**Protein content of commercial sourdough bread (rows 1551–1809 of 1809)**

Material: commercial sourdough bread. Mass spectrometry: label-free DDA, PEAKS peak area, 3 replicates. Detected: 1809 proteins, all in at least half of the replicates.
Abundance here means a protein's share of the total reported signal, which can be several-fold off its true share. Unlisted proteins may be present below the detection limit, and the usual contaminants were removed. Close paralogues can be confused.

| gene | protein | organism | amount (ppm) |
| --- | --- | --- | --- |
| CFC21_035337 | CXXC motif containing zinc binding protein | Triticum aestivum | 3.9 |
| LOC123443712 | Uncharacterized protein | Hordeum vulgare | 3.9 |
| THI22 | Thiamine biosynthesis protein THI22 | Saccharomyces cerevisiae | 3.9 |
| CFC21_060314 | Lipoxygenase | Triticum aestivum | 3.9 |
| CFC21_079847 | Bifunctional inhibitor/plant lipid transfer protein/seed storage helical domain-containing protein | Triticum aestivum | 3.8 |
| RLI1 | Translation initiation factor RLI1 | Saccharomyces cerevisiae | 3.8 |
| hir4 | Hypersensitive induced response protein 4 | Triticum aestivum | 3.8 |
| CFC21_012965 | UspA domain-containing protein | Triticum aestivum | 3.8 |
| CFC21_090173 | NAD-dependent epimerase/dehydratase domain-containing protein | Triticum aestivum | 3.8 |
| CFC21_066309 | SHSP domain-containing protein | Triticum aestivum | 3.8 |
| LOC123452374 | Upstream activation factor subunit spp27 | Hordeum vulgare | 3.8 |
| CFC21_054210 | Uncharacterized protein | Triticum aestivum | 3.8 |
| CFC21_067742 | Phytocyanin domain-containing protein | Triticum aestivum | 3.7 |
| CFC21_069623 | SMP domain-containing protein | Triticum aestivum | 3.7 |
| CFC21_044721 | NAD-dependent epimerase/dehydratase domain-containing protein | Triticum aestivum | 3.7 |
| CFC21_007172 | FYVE-type domain-containing protein | Triticum aestivum | 3.7 |
| AO440_001644 | Heat shock protein SSA2 | Candida glabrata | 3.7 |
| CFC21_052215 | RNA helicase | Triticum aestivum | 3.7 |
| DIM | Delta24(25)-sterol reductase | Hordeum vulgare | 3.6 |
| CFC21_112015 | FAD-binding PCMH-type domain-containing protein | Triticum aestivum | 3.6 |
| LOC123411398 | DUF642 domain-containing protein | Hordeum vulgare | 3.6 |
| CFC21_104688 | DUF642 domain-containing protein | Triticum aestivum | 3.6 |
| CFC21_057532 | Uncharacterized protein | Triticum aestivum | 3.6 |
| CFC21_083557 | PCI domain-containing protein | Triticum aestivum | 3.6 |
| CFC21_013699 | 26S proteasome non-ATPase regulatory subunit 5 | Triticum aestivum | 3.6 |
| SCP160 | Protein SCP160 | Saccharomyces cerevisiae | 3.6 |
| CFC21_005557 | Glutamate--cysteine ligase | Triticum aestivum | 3.6 |
| CFC21_048796 | C2 domain-containing protein | Triticum aestivum | 3.6 |
| LOC123444866 | Predicted protein | Hordeum vulgare | 3.6 |
| SBA1 | Co-chaperone protein SBA1 | Saccharomyces cerevisiae | 3.6 |
| LOC123442604 | Predicted protein | Hordeum vulgare | 3.5 |
| CFC21_074278 | RRM domain-containing protein | Triticum aestivum | 3.5 |
| CFC21_099904 | U-box domain-containing protein | Triticum aestivum | 3.5 |
| LOC123395639 | Prefoldin subunit 3 | Hordeum vulgare | 3.5 |
| CFC21_085951 | UBC core domain-containing protein | Triticum aestivum | 3.5 |
| LOC123401985 | Predicted protein | Hordeum vulgare | 3.5 |
| LOC123424790 | Xylose isomerase | Hordeum vulgare | 3.5 |
| YNL134C | Uncharacterized protein YNL134C | Saccharomyces cerevisiae | 3.5 |
| LOC123409860 | Abscisic acid receptor PYL2 | Hordeum vulgare | 3.5 |
| CFC21_062247 | Imidazole glycerol phosphate synthase hisHF | Triticum aestivum | 3.5 |
| CFC21_073843 | Glutathione S-transferase | Triticum aestivum | 3.4 |
| VMA10 | V-type proton ATPase subunit G | Saccharomyces cerevisiae | 3.4 |
| LOC123453169 | phosphoribosylformylglycinamidine cyclo-ligase | Hordeum vulgare | 3.4 |
| CFC21_091849 | Diaminopimelate decarboxylase | Triticum aestivum | 3.4 |
| CFC21_079526 | UspA domain-containing protein | Triticum aestivum | 3.4 |
| CFC21_086838 | NADP-dependent oxidoreductase domain-containing protein | Triticum aestivum | 3.4 |
| CFC21_033683 | NADP-dependent oxidoreductase domain-containing protein | Triticum aestivum | 3.4 |
| CFC21_082175 | NADP-dependent oxidoreductase domain-containing protein | Triticum aestivum | 3.4 |
| LOC123404671 | NADP-dependent oxidoreductase domain-containing protein | Hordeum vulgare | 3.4 |
| NDE1 | External NADH-ubiquinone oxidoreductase 1, mitochondrial | Saccharomyces cerevisiae | 3.3 |
| CFC21_040856 | leucine--tRNA ligase | Triticum aestivum | 3.3 |
| LOC123401610 | Cytosol aminopeptidase domain-containing protein | Hordeum vulgare | 3.3 |
| LOC123445199 | AP-4 complex subunit epsilon | Hordeum vulgare | 3.3 |
| CFC21_037539 | AP-4 complex subunit epsilon | Triticum aestivum | 3.3 |
| CFC21_080343 | Phytocyanin domain-containing protein | Triticum aestivum | 3.3 |
| CFC21_040788 | Importin N-terminal domain-containing protein | Triticum aestivum | 3.2 |
| LOC123395138 | Elongation factor Tu | Hordeum vulgare | 3.2 |
| PYC1 | Pyruvate carboxylase 1 | Saccharomyces cerevisiae | 3.1 |
| A0A3B6JQ29 | Tonoplast intrinsic protein | Triticum aestivum | 3.1 |
| CFC21_085744 | STI1 domain-containing protein | Triticum aestivum | 3.1 |
| WICANDRAFT_84106 | ATP synthase subunit beta | Wickerhamomyces anomalus | 3.1 |
| LOC123411468 | Predicted protein | Hordeum vulgare | 3.1 |
| CFC21_044252 | Uncharacterized protein | Triticum aestivum | 3.1 |
| LOC123428005 | Carboxypeptidase | Hordeum vulgare | 3.1 |
| LOC123447443 | Protein CASP | Hordeum vulgare | 3.1 |
| CFC21_064204 | Knottin scorpion toxin-like domain-containing protein | Triticum aestivum | 3 |
| CAMPLR22A2D_LOCUS1601 | Genome assembly chromosome: II | Triticum aestivum | 3 |
| CFC21_087351 | Translation initiation factor eIF5 | Triticum aestivum | 3 |
| LOC123404681 | Uncharacterized protein | Hordeum vulgare | 3 |
| NQM1 | Transaldolase NQM1 | Saccharomyces cerevisiae | 3 |
| CFC21_088036 | K Homology domain-containing protein | Triticum aestivum | 3 |
| UBA1 | Ubiquitin-activating enzyme E1 1 | Saccharomyces cerevisiae | 3 |
| ADH3 | Alcohol dehydrogenase 3, mitochondrial | Saccharomyces cerevisiae | 3 |
| A0A3B6RGW5 | Aconitate hydratase | Triticum aestivum | 3 |
| orf25 | ATP synthase protein MI25 | Triticum aestivum | 3 |
| YNR034W-A | Uncharacterized protein YNR034W-A | Saccharomyces cerevisiae | 3 |
| ADE3 | C-1-tetrahydrofolate synthase, cytoplasmic | Saccharomyces cerevisiae | 2.9 |
| LOC123404338 | Fibrillarin | Hordeum vulgare | 2.9 |
| CFC21_111162 | Fibrillarin | Triticum aestivum | 2.9 |
| CFC21_094681 | Fibrillarin | Triticum aestivum | 2.9 |
| CAMPLR22A2D_LOCUS3046 | Genome assembly chromosome: II | Triticum aestivum | 2.9 |
| CFC21_008967 | Cytochrome P450 | Triticum aestivum | 2.9 |
| CFC21_010139 | E3 UFM1-protein ligase 1 homolog | Triticum aestivum | 2.9 |
| rpsJ | Small ribosomal subunit protein uS10 | Lactiplantibacillus plantarum | 2.9 |
| LOC123443424 | Predicted protein | Hordeum vulgare | 2.9 |
| CFC21_035031 | Transcription factor Pur-alpha 1 | Triticum aestivum | 2.9 |
| CFC21_020475 | CBS domain-containing protein | Triticum aestivum | 2.9 |
| SSZ1 | Ribosome-associated complex subunit SSZ1 | Saccharomyces cerevisiae | 2.8 |
| LOC123426973 | Small nuclear ribonucleoprotein Sm D1 | Hordeum vulgare | 2.8 |
| A0A3B6DIN9 | Small nuclear ribonucleoprotein Sm D1 | Triticum aestivum | 2.8 |
| CFC21_084218 | 60S ribosomal protein L31 | Triticum aestivum | 2.8 |
| CFC21_047164 | Ubiquitin carboxyl-terminal hydrolase | Triticum aestivum | 2.8 |
| LOC123443726 | Ubiquitin carboxyl-terminal hydrolase | Hordeum vulgare | 2.8 |
| CFC21_015864 | Uncharacterized protein | Triticum aestivum | 2.8 |
| CFC21_078718 | HpcH/HpaI aldolase/citrate lyase domain-containing protein | Triticum aestivum | 2.8 |
| LOC123145126 | Metal-dependent protein hydrolase | Triticum aestivum | 2.8 |
| APA1 | Protein APA1 | Saccharomyces cerevisiae | 2.8 |
| CFC21_030559 | Malate synthase | Triticum aestivum | 2.8 |
| CFC21_009918 | Chymotrypsin inhibitor-2 | Triticum aestivum | 2.7 |
| CFC21_091225 | GMP synthase [glutamine-hydrolyzing] | Triticum aestivum | 2.7 |
| MET10 | Sulfite reductase [NADPH] flavoprotein component | Saccharomyces cerevisiae | 2.7 |
| LOC123425891 | RRM domain-containing protein | Hordeum vulgare | 2.7 |
| CAMPLR22A2D_LOCUS2131 | Genome assembly chromosome: II | Triticum aestivum | 2.7 |
| LOC123442570 | SHSP domain-containing protein | Hordeum vulgare | 2.7 |
| CFC21_102792 | Inosine/uridine-preferring nucleoside hydrolase domain-containing protein | Triticum aestivum | 2.7 |
| CFC21_097816 | Inosine/uridine-preferring nucleoside hydrolase domain-containing protein | Triticum aestivum | 2.7 |
| TIF35 | Eukaryotic translation initiation factor 3 subunit G | Saccharomyces cerevisiae | 2.7 |
| LOC123180473 | asparagine--tRNA ligase | Triticum aestivum | 2.7 |
| rplA | Large ribosomal subunit protein uL1 | Lactiplantibacillus plantarum | 2.7 |
| CFC21_016462 | PI31 proteasome regulator N-terminal domain-containing protein | Triticum aestivum | 2.7 |
| LOC123447772 | glutamate--tRNA ligase | Hordeum vulgare | 2.7 |
| CAMPLR22A2D_LOCUS5496 | Genome assembly chromosome: II | Triticum aestivum | 2.6 |
| CFC21_041050 | Glutaredoxin-dependent peroxiredoxin | Triticum aestivum | 2.6 |
| LOC123428461 | 68 kDa protein HP68 | Hordeum vulgare | 2.6 |
| A0A8I6YKT2 | UTP--glucose-1-phosphate uridylyltransferase | Hordeum vulgare | 2.6 |
| CFC21_016564 | protein-serine/threonine phosphatase | Triticum aestivum | 2.6 |
| A0A3B5XUE9 | Knottin scorpion toxin-like domain-containing protein | Triticum aestivum | 2.6 |
| ARG1 | Argininosuccinate synthase | Saccharomyces cerevisiae | 2.6 |
| LOC123148956 | Phosphosulfolactate synthase | Triticum aestivum | 2.5 |
| tua4 | Tubulin alpha chain | Hordeum vulgare | 2.5 |
| CFC21_017650 | Plant intracellular Ras-group-related LRR protein 3 | Triticum aestivum | 2.5 |
| CFC21_068033 | Ferredoxin--NADP reductase chloroplastic | Triticum aestivum | 2.5 |
| LOC123452561 | Ferredoxin--NADP reductase chloroplastic | Hordeum vulgare | 2.5 |
| LOC123397747 | Lumazine-binding domain-containing protein | Hordeum vulgare | 2.5 |
| CFC21_064701 | Lumazine-binding domain-containing protein | Triticum aestivum | 2.5 |
| LOC123058727 | NADP-dependent oxidoreductase domain-containing protein | Triticum aestivum | 2.5 |
| SDH1 | Succinate dehydrogenase [ubiquinone] flavoprotein subunit, mitochondrial | Saccharomyces cerevisiae | 2.5 |
| LOC123428348 | Pyruvate kinase | Hordeum vulgare | 2.5 |
| LSM4 | U6 snRNA-associated Sm-like protein LSm4 | Triticum aestivum | 2.5 |
| LSM4 | U6 snRNA-associated Sm-like protein LSm4 | Hordeum vulgare | 2.5 |
| ILV3 | Dihydroxy-acid dehydratase, mitochondrial | Saccharomyces cerevisiae | 2.4 |
| LOC123400954 | Metal-dependent protein hydrolase | Hordeum vulgare | 2.4 |
| CFC21_013439 | Uncharacterized protein | Triticum aestivum | 2.4 |
| LOC123453071 | Alpha-mannosidase | Hordeum vulgare | 2.4 |
| CFC21_035823 | Uncharacterized protein | Triticum aestivum | 2.4 |
| LOC123395209 | Predicted protein | Hordeum vulgare | 2.4 |
| CFC21_059688 | Enoyl reductase (ER) domain-containing protein | Triticum aestivum | 2.4 |
| LOC123181541 | Major facilitator superfamily (MFS) profile domain-containing protein | Triticum aestivum | 2.3 |
| CFC21_023227 | 40S ribosomal protein S12 | Triticum aestivum | 2.3 |
| CFC21_016189 | GH18 domain-containing protein | Triticum aestivum | 2.3 |
| CFC21_006449 | Coatomer subunit gamma | Triticum aestivum | 2.3 |
| LOC123400199 | Malate dehydrogenase | Hordeum vulgare | 2.3 |
| CDC60 | Leucine--tRNA ligase, cytoplasmic | Saccharomyces cerevisiae | 2.2 |
| CFC21_017078 | Ribosomal protein/NADH dehydrogenase domain-containing protein | Triticum aestivum | 2.2 |
| CFC21_084195 | Phosphoribosyltransferase domain-containing protein | Triticum aestivum | 2.2 |
| CFC21_024082 | Agmatine deiminase | Triticum aestivum | 2.2 |
| CFC21_068534 | NAD-dependent epimerase/dehydratase domain-containing protein | Triticum aestivum | 2.2 |
| LOC123448806 | NADH dehydrogenase [ubiquinone] 1 alpha subcomplex subunit 5 mitochondrial | Hordeum vulgare | 2.2 |
| CFC21_018590 | UBC core domain-containing protein | Triticum aestivum | 2.2 |
| LOC123395686 | Predicted protein | Hordeum vulgare | 2.2 |
| CFC21_036165 | rRNA N-glycosidase | Triticum aestivum | 2.1 |
| CFC21_033619 | EF-hand domain-containing protein | Triticum aestivum | 2.1 |
| A0A3B6IPZ7 | UspA domain-containing protein | Triticum aestivum | 2.1 |
| CFC21_112164 | UspA domain-containing protein | Triticum aestivum | 2.1 |
| ARO2 | Chorismate synthase ARO2 | Saccharomyces cerevisiae | 2.1 |
| ARB1 | ABC transporter ATP-binding protein ARB1 | Saccharomyces cerevisiae | 2.1 |
| rpsA | 30S ribosomal protein S1 | Lactiplantibacillus plantarum | 2 |
| CFC21_099028 | NAD-dependent epimerase/dehydratase domain-containing protein | Triticum aestivum | 2 |
| CFC21_065459 | 4-coumarate--CoA ligase | Triticum aestivum | 2 |
| AIM45 | Probable electron transfer flavoprotein subunit alpha, mitochondrial | Saccharomyces cerevisiae | 2 |
| AO440_005511 | Bifunctional purine biosynthesis protein ADE17 | Candida glabrata | 2 |
| LOC123401915 | Endoglucanase | Hordeum vulgare | 2 |
| CFC21_093569 | Endoglucanase | Triticum aestivum | 2 |
| LOC123407368 | Activator of Hsp90 ATPase AHSA1-like N-terminal domain-containing protein | Hordeum vulgare | 2 |
| CFC21_050462 | Glycosyltransferase | Triticum aestivum | 1.9 |
| CFC21_066531 | 60S ribosomal protein L32 | Triticum aestivum | 1.9 |
| LOC123093467 | cysteine--tRNA ligase | Triticum aestivum | 1.9 |
| LOC123449680 | cysteine--tRNA ligase | Hordeum vulgare | 1.9 |
| CFC21_073967 | PITH domain-containing protein | Triticum aestivum | 1.9 |
| MET5 | Sulfite reductase [NADPH] subunit beta | Saccharomyces cerevisiae | 1.9 |
| LOC123061864 | glutamate synthase (NADH) | Triticum aestivum | 1.9 |
| CFC21_032494 | Diacylglycerol kinase | Triticum aestivum | 1.9 |
| CFC21_014733 | Eukaryotic translation initiation factor 3 subunit M | Triticum aestivum | 1.9 |
| LSM3 | U6 snRNA-associated Sm-like protein LSm3 | Triticum aestivum | 1.8 |
| LSM3 | U6 snRNA-associated Sm-like protein LSm3 | Hordeum vulgare | 1.8 |
| LOC123102638 | Metalloenzyme domain-containing protein | Triticum aestivum | 1.8 |
| WICANDRAFT_103364 | Zn(2)-C6 fungal-type domain-containing protein | Wickerhamomyces anomalus | 1.8 |
| LOC123094911 | Gamma-interferon-inducible lysosomal thiol reductase | Triticum aestivum | 1.8 |
| CFC21_028525 | Xylulose kinase | Triticum aestivum | 1.8 |
| LOC123444479 | Uncharacterized protein | Hordeum vulgare | 1.8 |
| CFC21_092519 | 40S ribosomal protein S24 | Triticum aestivum | 1.8 |
| AO440_002550 | 5-methyltetrahydropteroyltriglutamate--homocysteine S-methyltransferase | Candida glabrata | 1.7 |
| GCV3 | Glycine cleavage system H protein, mitochondrial | Saccharomyces cerevisiae | 1.7 |
| LOC123443098 | Serine/threonine-protein phosphatase 5 | Hordeum vulgare | 1.7 |
| CFC21_046516 | Serine/threonine-protein phosphatase 5 | Triticum aestivum | 1.7 |
| CFC21_066098 | Uncharacterized protein | Triticum aestivum | 1.7 |
| LOC123436162 | Arf-GAP domain-containing protein | Hordeum vulgare | 1.7 |
| CFC21_006791 | Arf-GAP domain-containing protein | Triticum aestivum | 1.7 |
| GPH1 | Glycogen phosphorylase | Saccharomyces cerevisiae | 1.6 |
| GUA1 | GMP synthase [glutamine-hydrolyzing] | Saccharomyces cerevisiae | 1.6 |
| LEU1 | 3-isopropylmalate dehydratase | Saccharomyces cerevisiae | 1.6 |
| CFC21_073787 | pyruvate decarboxylase | Triticum aestivum | 1.6 |
| LOC123439470 | pyruvate decarboxylase | Hordeum vulgare | 1.6 |
| VP5-D | H(+)-exporting diphosphatase | Triticum aestivum | 1.5 |
| LOC123401439 | H(+)-exporting diphosphatase | Hordeum vulgare | 1.5 |
| A0A3B5Y0D2 | PX domain-containing protein | Triticum aestivum | 1.5 |
| CFC21_034088 | Sphingosine-1-phosphate lyase | Triticum aestivum | 1.5 |
| LOC123442759 | Sphingosine-1-phosphate lyase | Hordeum vulgare | 1.5 |
| LOC123452447 | Protein kinase domain-containing protein | Hordeum vulgare | 1.4 |
| CFC21_079704 | Protein kinase domain-containing protein | Triticum aestivum | 1.4 |
| CFC21_015108 | transketolase | Triticum aestivum | 1.4 |
| AO440_001448 | phosphopyruvate hydratase | Candida glabrata | 1.4 |
| CFC21_044880 | PUA domain-containing protein | Triticum aestivum | 1.4 |
| MLL | MCT-1 | Hordeum vulgare | 1.4 |
| CFC21_043627 | DEK-C domain-containing protein | Triticum aestivum | 1.4 |
| CFC21_049505 | DEK-C domain-containing protein | Triticum aestivum | 1.4 |
| CFC21_031595 | Uncharacterized protein | Triticum aestivum | 1.4 |
| DLD3 | D-2-hydroxyglutarate--pyruvate transhydrogenase DLD3 | Saccharomyces cerevisiae | 1.4 |
| LOC123113989 | Uncharacterized protein | Triticum aestivum | 1.4 |
| LOC123453042 | Heat shock cognate 70 kDa protein | Hordeum vulgare | 1.4 |
| CFC21_041483 | Uncharacterized protein | Triticum aestivum | 1.4 |
| LOC123440469 | Peroxin-7 | Hordeum vulgare | 1.4 |
| LOC123079896 | Peroxin-7 | Triticum aestivum | 1.4 |
| LOC123407376 | Predicted protein | Hordeum vulgare | 1.4 |
| CFC21_104455 | C2H2-type domain-containing protein | Triticum aestivum | 1.4 |
| LOC123452988 | Glucose-1-phosphate adenylyltransferase | Hordeum vulgare | 1.3 |
| CFC21_080431 | Glucose-1-phosphate adenylyltransferase | Triticum aestivum | 1.3 |
| CAMPLR22A2D_LOCUS3053 | Genome assembly chromosome: II | Triticum aestivum | 1.3 |
| KGD1 | 2-oxoglutarate dehydrogenase, mitochondrial | Saccharomyces cerevisiae | 1.3 |
| LOC123052367 | Serine hydroxymethyltransferase | Triticum aestivum | 1.3 |
| CFC21_077839 | Peptidyl-prolyl cis-trans isomerase | Triticum aestivum | 1.3 |
| LOC123398333 | Peptidyl-prolyl cis-trans isomerase | Hordeum vulgare | 1.3 |
| A0A8I6Y3H6 | Alpha-1 4 glucan phosphorylase | Hordeum vulgare | 1.3 |
| CFC21_061438 | SHSP domain-containing protein | Triticum aestivum | 1.2 |
| LOC123438815 | Dynamin-related protein 1E | Hordeum vulgare | 1.2 |
| LOC123424503 | acetyl-CoA carboxylase | Hordeum vulgare | 1.2 |
| CAT3 | Catalase | Triticum aestivum | 1.2 |
| LOC123105841 | ATP phosphoribosyltransferase | Triticum aestivum | 1.1 |
| LOC123449752 | ATP phosphoribosyltransferase | Hordeum vulgare | 1.1 |
| CFC21_034596 | DUF538 domain-containing protein | Triticum aestivum | 1.1 |
| CFC21_089400 | Lipocalin/cytosolic fatty-acid binding domain-containing protein | Triticum aestivum | 1.1 |
| CFC21_076313 | Heat shock cognate 70 kDa protein | Triticum aestivum | 1.1 |
| CFC21_051456 | superoxide dismutase | Triticum aestivum | 1.1 |
| LOC123449293 | superoxide dismutase | Hordeum vulgare | 1.1 |
| CFC21_062484 | Superoxide dismutase | Triticum aestivum | 1.1 |
| LOC100682413 | Pyruvate dehydrogenase E1 component subunit alpha | Triticum aestivum | 1.1 |
| LOC123401669 | Pyruvate dehydrogenase E1 component subunit alpha | Hordeum vulgare | 1.1 |
| LYS20 | Homocitrate synthase, cytosolic isozyme | Saccharomyces cerevisiae | 1.1 |
| CFC21_017472 | Endoglucanase | Triticum aestivum | 1 |
| CFC21_070050 | Histone H2B | Triticum aestivum | 1 |
| KES1 | Oxysterol-binding protein homolog 4 | Saccharomyces cerevisiae | 1 |
| POT1 | 3-ketoacyl-CoA thiolase, peroxisomal | Saccharomyces cerevisiae | 1 |
| CFC21_048037 | Hyaluronan/mRNA-binding protein domain-containing protein | Triticum aestivum | 1 |
| DUG1 | Cys-Gly metallodipeptidase DUG1 | Saccharomyces cerevisiae | 0.98 |
| CFC21_016424 | MI domain-containing protein | Triticum aestivum | 0.97 |
| LOC123104205 | Proton pump-interactor 1 | Triticum aestivum | 0.97 |
| AO440_004373 | Pyruvate kinase | Candida glabrata | 0.96 |
| LOC123444122 | glutamate synthase (NADH) | Hordeum vulgare | 0.87 |
| LYS4 | Homoaconitase, mitochondrial | Saccharomyces cerevisiae | 0.85 |
| YMR226C | NADP-dependent 3-hydroxy acid dehydrogenase | Saccharomyces cerevisiae | 0.82 |
| CFC21_088026 | Elongation factor 1-gamma 2 | Triticum aestivum | 0.81 |
| DED81 | Asparagine--tRNA ligase, cytoplasmic | Saccharomyces cerevisiae | 0.73 |
| LOC123411523 | RING-type domain-containing protein | Hordeum vulgare | 0.69 |
| npr2 | NADH peroxidase | Lactiplantibacillus plantarum | 0.56 |
| CFC21_065237 | EGF-like calcium-binding domain-containing protein | Triticum aestivum | 0.51 |
| LOC123452078 | Calcium-dependent protein kinase | Hordeum vulgare | 0.51 |
| CFC21_048337 | UspA domain-containing protein | Triticum aestivum | 0.41 |
| rpsT | Small ribosomal subunit protein bS20 | Lactiplantibacillus plantarum | 0.37 |
| AO440_005505 | Elongation factor 2 | Candida glabrata | 0.23 |